**Leucine rich repeats and calponin homology domain containing 1 (Lrch1) in Rattus norvegicus**

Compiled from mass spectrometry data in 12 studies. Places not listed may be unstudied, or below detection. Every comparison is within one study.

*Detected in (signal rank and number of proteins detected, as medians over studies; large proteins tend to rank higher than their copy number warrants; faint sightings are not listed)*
  spinal cord  no. 1800 of 7100 (1 study)
  INS-1E cells  no. 3100 of 10000 (1 study)
  Sertoli cells  no. 2500 of 4400 (1 study)
  NR8383 cells  no. 3100 of 6000 (1 study)
  neurointermediate lobe of pituitary  no. 3400 of 7400 (2 studies, 2700 to 4200)
  cerebellum molecular layer  no. 2900 of 5100 (1 study)
  R28 cells  no. 2800 of 4200 (1 study)
  cerebellar white matter  no. 3100 of 4900 (1 study)
  submandibular gland  no. 3200 of 4700 (1 study)
  trigeminal ganglion  no. 3200 of 4800 (1 study)
  frontal cortex  no. 4000 of 6700 (1 study)
  bone marrow mesenchymal stromal cells  no. 4200 of 7300 (1 study)

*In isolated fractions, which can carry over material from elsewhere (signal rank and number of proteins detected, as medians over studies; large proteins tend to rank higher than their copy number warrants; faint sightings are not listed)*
  INS-1E cells, nucleus  no. 1700 of 9300 (1 study)
  INS-1E cells, membranes  no. 2300 of 9300 (1 study)

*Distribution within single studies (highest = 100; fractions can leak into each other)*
  fractions of INS-1E cells: nucleus 100, membranes 51, cytoplasm 49, whole 37

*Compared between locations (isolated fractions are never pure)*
  Rattus norvegicus INS-1E cells | nucleus vs total lysate | 2.6× higher (n=3)